# Beta-hexosaminidase (nagZ) in Bacillus subtilis

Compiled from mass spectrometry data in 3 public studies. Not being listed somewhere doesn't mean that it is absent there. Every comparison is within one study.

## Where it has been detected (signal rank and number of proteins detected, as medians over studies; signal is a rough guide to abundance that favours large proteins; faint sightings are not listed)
• cultured cells — no. 630 of 1700 (2 studies, 400 to 860)

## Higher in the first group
• 20 h vs 8 h of biofilm growth — pellicle biofilm of Bacillus subtilis NCIB 3610 — 4.3× (n=3)
• 32 h vs 8 h of biofilm growth — pellicle biofilm of Bacillus subtilis NCIB 3610 — 9.9× (n=3)

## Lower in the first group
• 30 min at 54 °C vs before heat shock, wild type — Bacillus subtilis cultures grown in LB medium at 37 °C — 3.4× (n=3)
• ymcA deletion vs wild type, before heat shock — Bacillus subtilis cultures grown in LB medium at 37 °C — quantified only in WT 0 min (n=3)